## Proteins co-purifying with FLAG-tagged RhoA from human HEK293 cells expressing Gαq

HEK293 cells that stably overexpress the G protein alpha subunit Gαq carried a doxycycline-inducible FLAG-tagged RhoA. Anti-FLAG pull-downs from cells given doxycycline were compared with pull-downs from uninduced cells, which serve as a background control. RhoA is a small GTPase activated downstream of Gαq; its effectors include ROCK, rhotekin and the PKN kinases, and it is held inactive in the cytosol by Rho GDP-dissociation inhibitors.

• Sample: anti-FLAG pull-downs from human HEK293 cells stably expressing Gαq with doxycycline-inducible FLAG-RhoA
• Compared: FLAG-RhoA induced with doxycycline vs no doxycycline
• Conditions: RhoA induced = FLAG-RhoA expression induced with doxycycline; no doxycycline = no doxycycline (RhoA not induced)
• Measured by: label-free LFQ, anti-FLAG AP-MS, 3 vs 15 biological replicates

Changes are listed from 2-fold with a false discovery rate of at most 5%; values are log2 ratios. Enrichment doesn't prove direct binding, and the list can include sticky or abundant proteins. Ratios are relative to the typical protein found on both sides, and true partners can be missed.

Of 1069 proteins tested, 75 were enriched.

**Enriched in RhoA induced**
• RHOA/RHOC – Transforming protein RhoA [P61586]  +8.6, q=2e-15
• ARHGDIA – Rho GDP-dissociation inhibitor 1 [P52565]  +6.8, q=5e-14
• ACAT1 – Acetyl-CoA acetyltransferase, mitochondrial [P24752]  +4.4, q=1e-09
• PRKDC – DNA-dependent protein kinase catalytic subunit [P78527]  +4.3, q=0.002
• XPO5 – Exportin-5 [Q9HAV4]  +4.0, q=1e-08
• USP9X – Ubiquitin carboxyl-terminal hydrolase 9X [Q93008]  +3.7, q=2e-05
• IPO7 – Importin-7 [O95373]  +3.7, q=2e-08
• ECPAS – Proteasome adapter and scaffold protein ECM29 [Q5VYK3]  +3.6, q=5e-07
• PFKP – ATP-dependent 6-phosphofructokinase, platelet type [Q01813]  +3.5, q=0.0004
• COPB1 – Coatomer subunit beta [P53618]  +3.3, q=2e-10
• COPG1 – Coatomer subunit gamma-1 [Q9Y678]  +3.1, q=6e-10
• UNC45A – Protein unc-45 homolog A [Q9H3U1]  +2.7, q=0.0001
• XPO7 – Exportin-7 [Q9UIA9]  +2.7, q=4e-06
• IPO9 – Importin-9 [Q96P70]  +2.6, q=0.001
• SLC25A11 – Mitochondrial 2-oxoglutarate/malate carrier protein [Q02978]  +2.6, q=0.009
• ATP6V1H – V-type proton ATPase subunit H [Q9UI12]  +2.5, q=7e-06
• PGM3 – Phosphoacetylglucosamine mutase [O95394]  +2.3, q=0.001
• NUP93 – Nuclear pore complex protein Nup93 [Q8N1F7]  +2.1, q=2e-08
• XPO1 – Exportin-1 [O14980]  +2.1, q=2e-08
• GFPT1 – Glutamine--fructose-6-phosphate aminotransferase [isomerizing] 1 [Q06210]  +2.0, q=7e-05
• TIMM50 – Mitochondrial import inner membrane translocase subunit TIM50 [Q3ZCQ8]  +1.9, q=3e-06
• TRIP13 – Pachytene checkpoint protein 2 homolog [Q15645]  +1.9, q=5e-08
• SLC25A3 – Solute carrier family 25 member 3 [Q00325]  +1.9, q=4e-05
• SLC25A6/SLC25A4 – ADP/ATP translocase 3 [P12236]  +1.9, q=0.0002
• PFKL – ATP-dependent 6-phosphofructokinase, liver type [P17858]  +1.8, q=0.0002
• TUBA1C – Tubulin alpha-1C chain [Q9BQE3]  +1.8, q=1e-05
• TNPO1 – Transportin-1 [Q92973]  +1.8, q=1e-06
• FARSA – Phenylalanine--tRNA ligase alpha subunit [Q9Y285]  +1.8, q=6e-05
• EMD – Emerin [P50402]  +1.8, q=0.0002
• PDXDC1 – Pyridoxal-dependent decarboxylase domain-containing protein 1 [Q6P996]  +1.8, q=0.01
• AGK – Acylglycerol kinase, mitochondrial [Q53H12]  +1.7, q=0.001
• SLC25A13 – Electrogenic aspartate/glutamate antiporter SLC25A13, mitochondrial [Q9UJS0]  +1.7, q=0.0005
• SSR4 – Translocon-associated protein subunit delta [P51571]  +1.7, q=0.0005
• NPEPPS – Puromycin-sensitive aminopeptidase [P55786]  +1.6, q=1e-09
• SLC25A5 – ADP/ATP translocase 2 [P05141]  +1.6, q=0.0008
• ACSL3 – Fatty acid CoA ligase Acsl3 [O95573]  +1.6, q=7e-06
• TUBB – Tubulin beta chain [P07437]  +1.6, q=0.02
• ATP1A1 – Sodium/potassium-transporting ATPase subunit alpha-1 [P05023]  +1.5, q=0.0009
• TUBB8 – Tubulin beta-8 chain [Q3ZCM7]  +1.5, q=2e-05
• HSD17B12 – Very-long-chain 3-oxoacyl-CoA reductase [Q53GQ0]  +1.5, q=0.002
• ATP2A2 – Sarcoplasmic/endoplasmic reticulum calcium ATPase 2 [P16615]  +1.5, q=0.0004
• AFG3L2 – Mitochondrial inner membrane m-AAA protease component AFG3L2 [Q9Y4W6]  +1.5, q=0.02
• CAPN2 – Calpain-2 catalytic subunit [P17655]  +1.5, q=3e-05
• CAPN1 – Calpain-1 catalytic subunit [P07384]  +1.5, q=0.0003
• SFXN1 – Sideroflexin-1 [Q9H9B4]  +1.5, q=0.002
• HSPA8 – Heat shock cognate 71 kDa protein [P11142]  +1.4, q=1e-06
• SSR3 – Translocon-associated protein subunit gamma [Q9UNL2]  +1.4, q=0.009
• MARS1 – Methionine--tRNA ligase, cytoplasmic [P56192]  +1.4, q=5e-07
• HSPB1 – Heat shock protein beta-1 [P04792]  +1.3, q=0.0002
• PFKM – ATP-dependent 6-phosphofructokinase, muscle type [P08237]  +1.3, q=0.001
• TM9SF2 – Transmembrane 9 superfamily member 2 [Q99805]  +1.3, q=0.002
• ARL1 – ADP-ribosylation factor-like protein 1 [P40616]  +1.3, q=0.005
• SLC1A5 – Neutral amino acid transporter B(0) [Q15758]  +1.3, q=7e-06
• CIAO2B – Cytosolic iron-sulfur assembly component 2B [Q9Y3D0]  +1.3, q=0.002
• ARF5 – ADP-ribosylation factor 5 [P84085]  +1.3, q=1e-06
• IPO5 – Importin-5 [O00410]  +1.2, q=9e-05
• CSE1L – Exportin-2 [P55060]  +1.2, q=0.0006
• SCAMP3 – Secretory carrier-associated membrane protein 3 [O14828]  +1.2, q=4e-07
• SKIC2 – Superkiller complex protein 2 [Q15477]  +1.2, q=0.01
• OPA1 – Dynamin-like GTPase OPA1, mitochondrial [O60313]  +1.2, q=0.02
• DNAJA1 – DnaJ homolog subfamily A member 1 [P31689]  +1.2, q=0.0005
• KPNA2 – Importin subunit alpha-1 [P52292]  +1.2, q=0.001
• TM9SF3 – Transmembrane 9 superfamily member 3 [Q9HD45]  +1.2, q=4e-05
• CCDC47 – PAT complex subunit CCDC47 [Q96A33]  +1.1, q=0.003
• ARF1/ARF3 – ADP-ribosylation factor 1 [P84077]  +1.1, q=0.0008
• RPS27 – Small ribosomal subunit protein eS27 [P42677]  +1.1, q=0.006
• CAD – Multifunctional protein CAD [P27708]  +1.1, q=0.03
• TOMM22 – Mitochondrial import receptor subunit TOM22 homolog [Q9NS69]  +1.1, q=9e-06
• LPCAT1 – Lysophosphatidylcholine acyltransferase 1 [Q8NF37]  +1.1, q=0.009
• HSPA1B/HSPA1A – Heat shock 70 kDa protein 1B [P0DMV9]  +1.0, q=4e-05
• DNAJA2 – DnaJ homolog subfamily A member 2 [O60884]  +1.0, q=9e-05
• MTCH1 – Mitochondrial carrier homolog 1 [Q9NZJ7]  +1.0, q=0.001

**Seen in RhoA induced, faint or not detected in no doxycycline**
• RAP1GDS1 – Rap1 GTPase-GDP dissociation stimulator 1 [P52306]  3/3 replicates
• XPOT – Exportin-T [O43592]  3/3 replicates
• FANCI – Fanconi anemia group I protein [Q9NVI1]  3/3 replicates

Two of the strongest co-purifying proteins are well-known Rho regulators: the GDP-dissociation inhibitor ARHGDIA, and RAP1GDS1 (SmgGDS), a chaperone for prenylated small GTPases, which was not detected without induction. Many other enriched proteins are abundant cellular machinery, such as nuclear transport receptors, coatomer subunits and mitochondrial carriers. Because the control pull-downs contain no bait, some of this enrichment may reflect nonspecific binding to the heavily overexpressed bait rather than genuine RhoA partners.